**Plasminogen (PLG) in Canis lupus**

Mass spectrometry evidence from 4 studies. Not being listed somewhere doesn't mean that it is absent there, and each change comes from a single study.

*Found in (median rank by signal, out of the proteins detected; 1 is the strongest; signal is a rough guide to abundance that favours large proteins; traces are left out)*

blood plasma	#16 of 220 (1 study)
cerebrospinal fluid	#53 of 1000 (1 study)
mammary tumor	#240 of 2000 (1 study)

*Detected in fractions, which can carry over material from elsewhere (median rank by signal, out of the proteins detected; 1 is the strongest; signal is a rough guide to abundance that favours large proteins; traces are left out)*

blood serum, depleted of abundant proteins	#11 of 370 (1 study)
cerebrospinal fluid, depleted of abundant proteins	#42 of 1100 (1 study)
cerebrospinal fluid, SEC fraction 5	#110 of 1200 (1 study)
cerebrospinal fluid, extracellular vesicles	#120 of 1300 (1 study)
cerebrospinal fluid, SEC fraction 4	#140 of 1100 (1 study)

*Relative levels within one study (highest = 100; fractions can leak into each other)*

fractions of cerebrospinal fluid: depleted of abundant proteins 100, whole 68, extracellular vesicles 19, SEC fraction 5 18, down to SEC fraction 4 13

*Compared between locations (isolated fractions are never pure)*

SEC fraction 3 (EV-enriched) vs intact CSF — pooled cerebrospinal fluid from dogs — 3.7x lower (n=3)